TCDM_00679 – AB hydrolase-1 domain-containing protein, Trypanosoma cruzi [V5BBC2]

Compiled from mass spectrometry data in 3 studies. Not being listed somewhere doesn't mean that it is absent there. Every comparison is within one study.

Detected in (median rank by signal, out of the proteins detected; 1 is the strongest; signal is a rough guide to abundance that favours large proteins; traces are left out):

cultured cells — no. 640 of 3200 (3 studies, 410 to 860)
cultured cells (Trypanosoma cruzi with Rattus norvegicus) — no. 1600 of 3100 (1 study)

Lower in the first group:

amastigotes vs epimastigotes [Trypanosoma cruzi Sylvio X10 amastigotes purified from infected H9-C2 cardiomyocyte cultures vs Trypanosoma cruzi Sylvio X10 epimastigotes from axenic culture]: 3.6x (n=4)
cell-derived trypomastigotes vs epimastigotes [Trypanosoma cruzi Sylvio X10 cell culture-derived trypomastigotes from infected H9-C2 cardiomyocyte cultures vs Trypanosoma cruzi Sylvio X10 epimastigotes from axenic culture]: 2.3x (n=4)